PC 42:4

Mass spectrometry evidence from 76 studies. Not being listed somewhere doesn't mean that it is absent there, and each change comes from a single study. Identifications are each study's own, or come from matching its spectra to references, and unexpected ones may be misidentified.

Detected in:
- blood plasma (Homo sapiens) [13 studies]
- liver (Mus musculus) [9 studies]
- blood plasma (Mus musculus) [7 studies]
- blood serum (Homo sapiens) [6 studies]
- cerebral cortex (Mus musculus) [4 studies]
- blood plasma (Rattus norvegicus) [4 studies]
- brain (Mus musculus) [3 studies]
- blood serum (Mus musculus) [3 studies]
- sciatic nerve (Mus musculus) [3 studies]
- skeletal muscle (Mus musculus) [3 studies]
- blood serum (Rattus norvegicus) [3 studies]
- Huh-7 Lok cells (Homo sapiens) [2 studies]
- retina (Mus musculus) [2 studies]
- kidney (Mus musculus) [2 studies]
- basal ganglia (Mus musculus) [2 studies]
- cerebellum (Mus musculus) [2 studies]
- hippocampus (Mus musculus) [2 studies]
- hypothalamus (Mus musculus) [2 studies]
- medulla (Mus musculus) [2 studies]
- midbrain (Mus musculus) [2 studies]
- olfactory bulb (Mus musculus) [2 studies]
- pons (Mus musculus) [2 studies]
- thalamus (Mus musculus) [2 studies]
- lung airways (Mus musculus) [2 studies]
- lung (Mus musculus) [2 studies]
- shoot (Arabidopsis thaliana) [1 study]
- blood serum (Bos taurus) [1 study]
- skeletal muscle (Danio rerio) [1 study]
- Huh7 cells (Homo sapiens) [1 study]
- BT-549 cells (Homo sapiens) [1 study]
- melanoma xenograft tumor (Homo sapiens with Mus musculus) [1 study]
- 22Rv1 cells (Homo sapiens) [1 study]
- BE(1)N cells (Homo sapiens) [1 study]
- BE(2) cells (Homo sapiens) [1 study]
- CHLA-122 cells (Homo sapiens) [1 study]
- CHLA-136 cells (Homo sapiens) [1 study]
- CHLA-15 cells (Homo sapiens) [1 study]
- CHLA-20 cells (Homo sapiens) [1 study]
- COG-N-144 cells (Homo sapiens) [1 study]
- COG-N-145 cells (Homo sapiens) [1 study]
- induced pluripotent stem cells (Homo sapiens) [1 study]
- pluripotent stem cells (Homo sapiens) [1 study]
- definitive endoderm (Homo sapiens) [1 study]
- anterior foregut endoderm (Homo sapiens) [1 study]
- lung progenitor cells (Homo sapiens) [1 study]
- hepatocytes (Homo sapiens) [1 study]
- umbilical cord blood plasma (Homo sapiens) [1 study]
- cord blood plasma (Homo sapiens) [1 study]
- superior frontal grey matter (Homo sapiens) [1 study]
- superior frontal white matter (Homo sapiens) [1 study]
- superior parietal grey matter (Homo sapiens) [1 study]
- superior parietal white matter (Homo sapiens) [1 study]
- A375 cells (Homo sapiens) [1 study]
- MIA PaCa-2 cells (Homo sapiens) [1 study]
- blood (Homo sapiens) [1 study]
- peritoneal fluid (Homo sapiens) [1 study]
- foreskin fibroblasts (Homo sapiens with human cytomegalovirus) [1 study]
- foreskin fibroblasts (Homo sapiens) [1 study]
- foreskin fibroblasts (Homo sapiens with Human betaherpesvirus 5) [1 study]
- umbilical vein endothelial cells (Homo sapiens) [1 study]
- ARPE-19 cells (Homo sapiens) [1 study]
- MRC-5 cells (Homo sapiens) [1 study]
- MRC-9 cells (Homo sapiens) [1 study]
- HT-1080 cells (Homo sapiens) [1 study]
- foreskin fibroblasts (Human betaherpesvirus 5) [1 study]
- umbilical vein endothelial cells (Human betaherpesvirus 5) [1 study]
- ARPE-19 cells (Human betaherpesvirus 5) [1 study]
- MRC-5 cells (Human betaherpesvirus 5) [1 study]
- MRC-9 cells (Human betaherpesvirus 5) [1 study]
- ear skin (Mus musculus) [1 study]
- small intestine (Mus musculus) [1 study]
- testis (Mus musculus) [1 study]
- dorsal root ganglion (Mus musculus) [1 study]
- epididymal adipose tissue (Mus musculus) [1 study]
- lung (Mus musculus with Mycobacterium tuberculosis) [1 study]
- spinal cord (Mus musculus) [1 study]
- heart ventricle (Mus musculus) [1 study]
- mPDAC1 cells (Mus musculus) [1 study]
- pancreatic cancer cells (Mus musculus) [1 study]
- leaf (Ocimum basilicum) [1 study]
- blood serum (Oncorhynchus mykiss) [1 study]
- supraspinatus muscle (Rattus norvegicus) [1 study]
- distal colon (Rattus norvegicus) [1 study]
- colon (Rattus norvegicus) [1 study]
- intestinal neoplasm (Rattus norvegicus) [1 study]
- hippocampus (Rattus norvegicus) [1 study]
- heart (Rattus norvegicus) [1 study]
- kidney (Rattus norvegicus) [1 study]
- lung (Rattus norvegicus) [1 study]
- liver (Rattus norvegicus) [1 study]

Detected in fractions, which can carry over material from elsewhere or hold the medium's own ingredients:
- endometrial mesenchymal stem cells, culture medium (Homo sapiens) [1 study]
- skeletal muscle, mitochondria (Mus musculus) [1 study]

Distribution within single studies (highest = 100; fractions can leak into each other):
- Mus musculus: olfactory bulb 100, hypothalamus 89, medulla 87, pons 79, down to hippocampus 23

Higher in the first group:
- blood plasma of male C57BL/6 mice | high-fat diet vs control diet, at 16 weeks | 2.6-fold (n=10)
- blood plasma of male C57BL/6 mice | high-fat diet vs control diet, at 24 weeks | 1.6-fold (n=8)
- plasma of mice bearing WM3311 human melanoma xenografts | long-chain triglyceride ketogenic diet vs control diet | 1.6-fold (n=10)
- plasma of mice bearing WM3311 human melanoma xenografts | LCT-MCT ketogenic diet vs control diet | 1.6-fold (n=10)
- ear skin of 8-10 week old male C57BL/6J mice | Fads2 knockout vs wild type | 1.9-fold (n=3)
- ventricles of 26-week-old female mice | dilated cardiomyopathy vs non-transgenic, both on standard chow | 2.8-fold (n=8)
- ventricles of 26-week-old male mice | dilated cardiomyopathy vs non-transgenic, both on standard chow | 2.9-fold (n=7)

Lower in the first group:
- blood plasma of mice | db/db diabetic vs db/m control | 2.3-fold (n=5)
- blood plasma of rats fed a high-fat diet | after meal vs before meal, high-fat diet | 1.5-fold (n=10)
- blood plasma of 26-week-old female mice | alkylglycerol diet vs standard chow, in dilated cardiomyopathy | 2.2-fold (n=7)
- blood plasma of 26-week-old female mice | alkylglycerol diet vs standard chow, in non-transgenic mice | 2.6-fold (n=11)
- blood plasma of 26-week-old male mice | alkylglycerol diet vs standard chow, in dilated cardiomyopathy | 2.3-fold (n=8)
- blood plasma of adult male FVB/NJ mice | streptozotocin-induced diabetes (16 weeks) vs non-diabetic vehicle | 1.9-fold (n=6)
- brain of 8-10 week old male C57BL/6J mice | Fads2 knockout vs wild type | 2.1-fold (n=3)
- distal colon of rats | fish oil vs no fish oil, with tumor | 2.4-fold (n=3)
- ventricles of 26-week-old male mice | alkylglycerol diet vs standard chow, in dilated cardiomyopathy | 1.9-fold (n=8)
- liver of adult male C57BL/6 mice | macrophage Hif1a knockout vs wild type, maternal high-fat diet and control diet for offspring | 1.8-fold (n=5)
- mouse pancreatic ductal adenocarcinoma mPDAC1 cells cultured in RPMI | alpha-eleostearic acid (50 uM, 24 h) vs vehicle, in RPMI | 1.6-fold (n=3)
- mouse pancreatic ductal adenocarcinoma mPDAC1 cells cultured in tumor interstitial fluid medium (TIFM) | alpha-eleostearic acid (50 uM, 24 h) vs vehicle, in TIFM | 2.3-fold (n=3)
- mouse pancreatic ductal adenocarcinoma mPDAC1 cells cultured in TIFM supplemented with arginine (1.149 mM) | alpha-eleostearic acid (50 uM, 24 h) vs vehicle, in TIFM plus arginine | 2.1-fold (n=3)
- mouse mPDAC1 pancreatic cancer cells cultured in TIFM (tumor interstitial fluid medium) | tung oil-BSA vs fatty acid-free BSA, cells in TIFM | 1.9-fold (n=3)
- spinal cord of Plp1-iCKO-Myrf mice | Cre-positive (Myrf loss) vs Cre-negative, 12 weeks after tamoxifen | 1.8-fold (n=5)
- spinal cord of Plp1-iCKO-Myrf mice | Cre-positive (Myrf loss) vs Cre-negative, 18 weeks after tamoxifen | 1.7-fold (n=8)

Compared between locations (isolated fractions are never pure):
- brain regions of 92-week-old wild-type C57BL/6N mice | cerebellum vs cerebral cortex | 1.9-fold higher (n=16)
- Homo sapiens | cord blood vs first trimester maternal plasma | 2.3-fold higher (n=44)
- brain regions of 92-week-old wild-type C57BL/6N mice | olfactory bulb vs cerebral cortex | 3.5-fold higher (n=15)